WD repeat, SAM and U-box domain-containing protein 1 (Wdsub1), Mus musculus

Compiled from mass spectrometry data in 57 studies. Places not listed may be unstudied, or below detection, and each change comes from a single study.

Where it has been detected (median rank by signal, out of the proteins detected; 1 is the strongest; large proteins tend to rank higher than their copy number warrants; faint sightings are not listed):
  lens fiber cells  rank 710 of 2300 (1 study)
  cardiac outflow tract  rank 1600 of 6200 (1 study)
  left ventricle  rank 1700 of 5000 (2 studies, 1200 to 2300)
  mini-oocytes  rank 2000 of 6000 (1 study)
  full-grown oocytes  rank 1700 of 4200 (1 study)
  oocytes  rank 1800 of 4800 (2 studies, 1200 to 2400)
  spinal cord stem cell cultures  rank 2300 of 7700 (1 study)
  rectus femoris muscle  rank 1500 of 2700 (1 study)
  cortical thymic epithelial cells  rank 1900 of 2900 (1 study)
  heart left ventricle  rank 2500 of 5000 (3 studies, 1600 to 3200)
  brain endothelial cells  rank 3100 of 7200 (1 study)
  left atrium  rank 2800 of 5300 (2 studies, 2400 to 3200)
  right atrium  rank 2900 of 5500 (2 studies, 2500 to 3300)
  cultured microglia  rank 3400 of 7000 (1 study)
  cecum  rank 2600 of 4200 (1 study)
  lung  rank 3300 of 6400 (4 studies, 1800 to 4800)
  gastrocnemius muscle  rank 2800 of 4700 (2 studies, 2800 to 2900)
  striatum  rank 3900 of 8800 (1 study)
  skeletal muscle  rank 2500 of 3800 (3 studies, 720 to 5000)
  microglia  rank 3500 of 6500 (4 studies, 1600 to 4500)
  right ventricle  rank 3100 of 4900 (2 studies, 2700 to 3400)
  nucleus pulposus  rank 2900 of 4300 (1 study)
  brain  rank 3600 of 6600 (3 studies, 3500 to 5100)
  thoracic aorta  rank 4000 of 7900 (1 study)
  diaphragm  rank 3700 of 6100 (1 study)
  spinal cord macrophages  rank 4400 of 8400 (1 study)
  heart  rank 3600 of 5500 (3 studies, 2900 to 3700)
  visceral adipose tissue  rank 4600 of 8700 (1 study)
  BV-2 cells  rank 4500 of 8100 (1 study)
  cerebral cortex  rank 4200 of 6700 (2 studies, 3900 to 4500)
  gonadal adipose tissue  rank 4100 of 6400 (1 study)
  subcutaneous adipose tissue  rank 4900 of 8700 (1 study)
  subcutaneous white adipose tissue  rank 4600 of 6900 (2 studies, 3500 to 5600)
  lung fibroblasts  rank 4600 of 7100 (1 study)
  cortex  rank 4600 of 6700 (1 study)
  T cells  rank 4900 of 7400 (1 study)
  B16-F10 cells  rank 4900 of 7400 (1 study)
  retina  rank 4900 of 7300 (1 study)
  hippocampus  rank 4800 of 6800 (1 study)
  spermatogonia  rank 5000 of 7300 (1 study)
  large intestine  rank 5000 of 7300 (1 study)
  kidney glomerulus  rank 5500 of 8800 (1 study)
  brown adipose tissue  rank 5200 of 7900 (1 study)
  CD8+ T cells  rank 5200 of 7700 (1 study)
  stomach  rank 5300 of 7700 (1 study)
  spleen  rank 5700 of 8600 (3 studies, 3400 to 6200)

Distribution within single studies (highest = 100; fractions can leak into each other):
  left atrium 100, right atrium 92, right ventricle 66, left ventricle 42

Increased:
  B cells purified from lymph nodes of adult C57BL/6 mice; anti-IgM + anti-CD40 + IL-4 (40 h) vs naive: 2-fold (n=3)
  B cells purified from lymph nodes of adult C57BL/6 mice; anti-IgM + IL-4 (40 h) vs naive: 2.4-fold (n=3)
  brain of C57BL/6J mice; 4 weeks vs 1 week of age: 1.8-fold (n=9)
  mouse EPP2 pancreatic cancer cells with doxycycline-induced Cas9; Ctu1 knockout vs control, both with 50 nM rapamycin: 1.5-fold (n=5)
  mouse EPP2 pancreatic cancer cells with doxycycline-induced Cas9; Elp3 knockout vs control, both with 50 nM rapamycin: 1.7-fold (n=5)
  quiescent primary lung fibroblasts from mice, grown to confluence in culture; 450 mOsm/l medium vs 350 mOsm/l control, both at 37 °C: 1.3-fold (n=2)

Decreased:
  gastrocnemius muscle of adult male mice; muscle-specific Taz knockout vs wild type, both on high-fat control diet: 1.8-fold (n=5)
  intestinal epithelial cells isolated from the colon of mice; wild-type Citrobacter rodentium infection vs uninfected: 2.2-fold (n=2)
  liver of BALB/c nude mice; SEKI melanoma xenograft cachexia vs tumour-free controls, females: 1.3-fold (n=2)
  allograft tumors of mouse melanoma cells grown in C57BL/6 mice; Ndufs4 knockout vs non-targeting control: 1.4-fold (n=4)
  right ventricle of mice; Pkp2 conditional knockout vs control: 2.7-fold (n=5)

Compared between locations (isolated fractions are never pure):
  heart tissue of mice; left atrium vs left ventricle: 2.2-fold higher (n=3)